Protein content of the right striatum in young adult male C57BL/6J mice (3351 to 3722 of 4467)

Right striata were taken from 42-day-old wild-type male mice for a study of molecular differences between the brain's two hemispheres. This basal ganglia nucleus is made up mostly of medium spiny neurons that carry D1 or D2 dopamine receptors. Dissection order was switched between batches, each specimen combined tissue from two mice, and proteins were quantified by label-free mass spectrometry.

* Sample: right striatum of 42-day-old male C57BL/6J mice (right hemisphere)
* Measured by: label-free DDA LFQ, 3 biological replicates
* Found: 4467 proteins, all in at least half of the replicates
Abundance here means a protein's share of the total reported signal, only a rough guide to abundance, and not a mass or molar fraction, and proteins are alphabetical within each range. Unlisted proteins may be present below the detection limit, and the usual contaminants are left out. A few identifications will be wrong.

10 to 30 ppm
* Endog
* Mrpl40
* Mrpl53
* Ttc9
* Ubac1
* Vps37c

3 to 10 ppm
* 1500009L16Rik
* Aatk
* Abhd4
* Acad8
* Acsl5
* Actl6a
* Adora2a
* Adpgk
* Akt1
* Amigo1
* Anapc1
* Ankib1
* Ankmy2
* Ankrd13a
* Ankrd13d
* Ano10
* Ap3b1
* Ap3s2
* Arhgap33
* Ark2n
* Arl1
* Arl6
* Arl8b
* Armcx3
* Arpc1b
* Aspscr1
* Ate1
* Atg9a
* Atp13a1
* Bad
* Bag4
* Bcam
* Bcas2
* Bcl2l1
* Bri3bp
* C1qa
* C1qtnf4
* C2cd5
* Ca14
* Ca4
* Cacng2
* Cad
* Camlg
* Carm1
* Cars2
* Cavin1
* Cbl
* Cbs
* Ccdc124
* Ccdc51
* Ccdc85a
* Ccdc92
* Ccdc93
* Ccs
* Cd38
* Cd59a
* Cdkn1b
* Cers1
* Cert1
* Cfdp1
* Chga
* Chmp1b2/Chmp1b1
* Chmp3
* Ciao1
* Ciao2b
* Clip4
* Clptm1l
* Clvs2
* Cmtm5
* Cmtr1
* Cntnap5a
* Coa3
* Coa6
* Cog7
* Commd2
* Commd4
* Coq5
* Cox17
* Cox20
* Cpt1a
* Crip1
* Cryzl2
* Csnk1a1
* Csnk1d
* Cxadr
* Ddrgk1
* Dgkg
* Dgkq
* Dglucy
* Dhrs7b
* Dhx30
* Dlc1
* Dmac2l
* Dnajc10
* Dtd2
* Ears2
* Edc3
* Eif2b4
* Elp2
* Elp3
* Emc10
* Enpep
* Esyt1
* Exoc6
* F3
* Faf1
* Fam219a
* Fam241b
* Fbll1
* Fbxl18
* Fbxo21
* Fbxo3
* Fdxr
* Fhip1b
* Fhip2a
* Fip1l1
* Flii
* Flrt3
* Foxp1
* Fto
* Fubp3
* Fxn
* Galk2
* Gatb
* Gba1
* Gba2
* Gbf1
* Get4
* Ggact
* Gigyf2
* Glyr1
* Gm2a
* Gm45808
* Gmds
* Gmpr2
* GOLGA7B
* Gpc4
* Gpc5
* Gprc5b
* Gramd1b
* Grid1
* Gys1
* Habp4
* Hdac11
* Herc1
* Herc4
* Higd1a
* Htatsf1
* Htra1
* Ilk
* Iqgap2
* Irf2bpl
* Isca2
* Kcnj10
* Klhl22
* Ksr1
* Lactb2
* Lama4
* Lamtor2
* Ldhd
* Lgi3
* Lrfn5
* Lrrtm3
* Lrsam1
* Luc7l3
* Ly6e
* Lyplal1
* Lysmd2
* Macrod1
* Magohb/Magoh
* Mapk8
* Mark4
* Mgrn1
* Mief1
* Mios
* Mipep
* Mmab
* Mmgt1
* Mms19
* Mob1a/Mob1b
* Mpdz
* Mrpl1
* Mrpl39
* Mrpl45
* Mrpl46
* Mrpl54
* Mrpl9
* Mrps23
* Mrps25
* Mrps30
* Mrps7
* Msi2
* Msrb2
* Mta1
* Mtap
* Mterf2
* Mtss2
* Mybbp1a
* Nacad
* Nav1
* Ncstn
* Ndufaf3
* Nell2
* Neto1
* Noct
* Nolc1
* Npc2
* Nr3c1
* Nsdhl
* Nsmf
* Nsun2
* Ntaq1
* Ntng1
* Nufip2
* Nup107
* Nup205
* Nxf1
* Ogfod1
* Ogfrl1
* Olfm2
* Osbpl10
* Osbpl6
* Ostf1
* Pacsin3
* Palmd
* Pals1
* Parva
* Pbdc1
* Pcbd1
* Pcmtd1
* Pde12
* Pdlim1
* Pdzd8
* Pelp1
* Pex14
* Pex5
* Pgap1
* Phf5a
* Pi4k2a
* Pikfyve
* Pla2g12a
* Plekhb1
* Plgrkt
* Pls1
* Pnma8b
* Ppil1
* Ppip5k1
* Ppp1r16a
* Ppp1r8
* Ppp4c
* Prkaa1
* Prkag2
* Prpf31
* Prrc1
* Psen1
* Pten
* Ptgr3
* Ptpmt1
* Ptprg
* Pym1
* Qrsl1
* Rab27b
* Rab31
* Rab33b
* Rab3ip
* Ralb
* Ranbp10
* Rap2c
* Rapgef1
* Rasa3
* Rasgrf1
* Rcc1
* Ric8a
* Rilpl1
* Rims3
* Rlbp1
* Rnf126
* Rp2
* Rpl22l1
* Rpl35
* Rps6ka3
* Samhd1
* Sarm1
* Sars2
* Scrib
* Sdf2
* Sdf2l1
* Sdhd
* Sec61a1
* Selenoo
* Selenot
* Sema4a
* Sema4d
* Sfxn4
* Sgpl1
* Shank1
* Slc1a1
* Slc25a20
* Slc25a42
* Slc30a9
* Slc43a2
* Slc4a8
* Slc5a7
* Slc7a8
* Smad4
* Smarca4
* Smarcd1
* Snrpd1
* Son
* Sphk2
* Spock1
* Spred1
* Sqor
* Srrm1
* Stk38l
* Stmn3
* Stt3a
* Sun2
* Susd2
* Svop
* Sympk
* Synpo2
* Syt17
* Syt5
* Tango2
* Tbc1d10a
* Tbc1d13
* Tcf25
* Tenm2
* Tex2
* Timm23
* Tinagl1
* Tm9sf3
* Tmed4
* Tmed7
* Tmem126a
* Tnpo1
* Tns1
* Tpbg
* Ttpal
* Ube2f
* Ube2g1
* Ube2h
* Ubl7
* Ubp1
* Ubr3
* Ubxn7
* Uchl5
* Uros
* Usp30
* Usp39
* Usp8
* Vars2
* Vps35l
* Vps37b
* Washc1
* Washc3
* Washc5
* Wdr11
* Wipf2
* Yes1
* Yif1b
* Zc3h15
* Zranb2
* Zyg11b
* Zzef1